== Small polar metabolites in the caudal fin of adult zebrafish raised in autoclaved water ==

The caudal fin was cut from control adult zebrafish kept in autoclaved facility water, in a study on the metabolic effects of depleting the gut microbiota. The excised piece included some attached muscle. It was ground frozen, extracted with cold methanol, acetonitrile and water, and profiled by HILIC LC-MS in negative ion mode.

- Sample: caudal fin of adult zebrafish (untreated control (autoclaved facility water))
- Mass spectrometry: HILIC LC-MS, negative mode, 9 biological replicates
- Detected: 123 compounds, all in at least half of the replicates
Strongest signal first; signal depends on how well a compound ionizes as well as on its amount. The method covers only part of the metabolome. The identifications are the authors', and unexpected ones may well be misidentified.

rank	molecule
1	Taurine
2	Glutamic acid
3	Citric acid
4	Malic acid
5	Aspartic acid
6	Ascorbic acid
7	Uric acid
8	Lactic acid
9	Glutathione
10	Alanine
11	Pyroglutamic acid
12	Phosphoethanolamine
13	2-Oxoglutaric acid
14	Leucine
15	Xanthine
16	Oxalic acid
17	2-Hydroxybutyric acid
18	3-Dehydroshikimic acid
19	Fumaric acid
20	Citramalic acid
21	IMP
22	UDP-N-acetylhexosamine
23	2-Hydroxyglutaric acid
24	Valine
25	Isoleucine
26	Isocitric acid
27	Aminoisobutyric acid
28	GABA
29	Serine
30	Phenylalanine
31	Uracil
32	ADP
33	Hexose phosphate
34	Pantothenic acid
35	Glycerol 3-phosphate
36	beta-Glycerophosphoric acid
37	Benzoic acid
38	Galactose 1-phosphate
39	Mannose 6-phosphate
40	4-Hydroxybenzaldehyde
41	3-Hydroxybenzaldehyde
42	Succinic acid
43	Uridine
44	Histidine
45	Methylmalonic acid
46	N-Acetylglutamic acid
47	Asparagine
48	N-Acetylneuraminic acid
49	Maleic acid
50	Threonine
51	Allothreonine
52	Tyrosine
53	Nicotinamide
54	UDP-glucuronic acid
55	myo-Inositol
56	Proline
57	2-Phosphoglyceric acid
58	3-Phosphoglyceric acid
59	Tryptophan
60	Glycerol
61	UMP
62	Quinolinic acid
63	Methionine
64	N-Formylglycine
65	Thymine
66	Sorbitol
67	Galactitol
68	Homovanillic acid or Hydroxyphenyllactic acid
69	Ribose 5-phosphate
70	Triose phosphate
71	Lumichrome
72	Itaconic acid
73	2-Methoxyethanol
74	GMP
75	3,4-Dihydroxybenzoic acid
76	Phosphoenolpyruvic acid
77	Glycine
78	Tartaric acid
79	Glucose
80	Arabinose
81	Xylitol
82	Arabitol
83	Gluconic acid
84	Raffinose
85	Methylglyoxal
86	Fructose
87	N-Acetylmethionine
88	N-Acetylasparagine
89	Acrylic acid
90	Arginine
91	trans-Aconitic acid
92	Cellobiose
93	Melibiose
94	N-Methylglutamic acid
95	Hypotaurine
96	CMP
97	3-Sulfinoalanine
98	CDP-Ethanolamine
99	Azelaic acid
100	3-(2-Hydroxyphenyl)propanoic acid
101	Glucaric acid
102	Maltose
103	2-Methylpropanal
104	Anserine
105	ADP-ribose
106	Sucrose
107	Mevalonic acid
108	3-Methoxy-4-hydroxyphenylglycol
109	Erythritol
110	Threitol
111	Lysine
112	Stachyose
113	Dihydrouracil
114	3-Hydroxybenzoic acid
115	2-Hydroxy-4-(methylthio)butyric acid
116	S-Adenosylhomocysteine
117	Xylose
118	Gluconolactone
119	Ornithine
120	N-Acetylphenylalanine
121	N-Acetylleucine
122	N6-Isopentenyladenine
123	Psicose

Taurine leads, and ascorbic acid and uric acid rank unusually high, above lactate. Because the fin was cut with some muscle attached, part of the signal may come from muscle.